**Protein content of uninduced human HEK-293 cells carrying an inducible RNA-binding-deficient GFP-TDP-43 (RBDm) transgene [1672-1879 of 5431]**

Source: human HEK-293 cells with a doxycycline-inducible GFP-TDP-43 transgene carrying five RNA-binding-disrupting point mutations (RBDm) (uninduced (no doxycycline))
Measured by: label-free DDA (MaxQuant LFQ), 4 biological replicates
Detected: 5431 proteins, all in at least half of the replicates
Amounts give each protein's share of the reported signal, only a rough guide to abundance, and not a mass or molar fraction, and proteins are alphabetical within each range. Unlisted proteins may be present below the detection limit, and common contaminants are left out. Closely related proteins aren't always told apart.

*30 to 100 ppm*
ABCD3; ABRAXAS2; ACADSB; ADK; AGFG1; AHCTF1; AKAP8L; AP2A1; ARF4; ARHGAP1; ARPC1A; ARPC1B; ASCC3; ASS1; ATG3; ATOX1; ATP6V0D1; BAG3; BAG6; BCAT1; BLM; BOD1L1; BZW2; CASK.
CCNB1; CDH2; CDK11A; CHD1; CISD1; CKAP2; CLCC1; COA3; COA7; COPS6; CREG1; CSRP2; CSTF1; CTNNB1; CTNNBL1; CUL3; CUX1; CYB5A; DCUN1D5; DDX52; DIMT1; DPM1; DR1; EEF1E1.
EFHD2; EHD1; EIF2B1; ESF1; ESYT2; EXOSC6; FAHD2A/FAHD2B; FAM136A; FMR1; FTH1; FXR2; GALK1; GBF1; GCC2; GINS3; GLUL; GNL3L; GNPDA1; GSS; GTF3C1; GTPBP1; HACL1; HBS1L; HEXA.
HEXIM1; HGS; HSD17B12; KCTD12; KDM3B; KIF1A; KRI1; LACTB2; LARP7; LRBA; LSM3; LSM6; LUZP1; LYPLA1; MAGED2; MAGOH; MAP2K1; MAPRE2; MFAP1; MLEC; MOB1A/MOB1B; MPHOSPH10; MRI1; MRPL11.
MRPL16; MRPL38; MRPL39; MRPL45; MRPL50; MRPS23; MRPS34; MRPS35; MRPS7; MRRF; MYO1C; NAPG; NCKAP1; NDUFA10; NDUFAF4; NDUFC2; NDUFV1; NELFB; NHLRC2; NIPBL; NIT2; NOL6; NOP53; NUDCD2.
OCIAD1; OCLN; OGFR; OSBP; PAFAH1B1; PAM16; PARD3; PCNT; PDS5B; PDXDC1; PEX19; PGM2; PHAX; PHKG2; PLD3; PLOD1; POLR1A; POLRMT; PPME1; PPP6R1; PRMT3; PTPA; PTPN1; PUS1.
PWP2; PYM1; RAB18; RAB3GAP2; RAD51; RBM27; RBM34; RECQL; RHOT2; RIDA; RNASEH2C; RNF114; RNF2; RPF2; RPS27L; RPS29; RRM2; RTF1; SCAF11; SCAF4; SCAF8; SCIN; SCML2; SCO1.
SCRN1; SDCBP; SEC31A; SKIC2; SLC4A1AP; SLFN11; SNCA; SPC24; SPCS2; STRN3; STT3A; SUCLA2; SUGP2; SUMF2; SYMPK; TARS2; TEX10; THNSL1; TJP1; TMED2; TMED4; TOMM40; TPD52; TRIM33.
TRIP13; TRMT6; TSNAX; TSPAN3; TUBGCP2; TXNDC9; UBXN7; UFD1; USP11; USP15; UTP18; VAMP3; WTAP; YKT6; YTHDC2; YY1.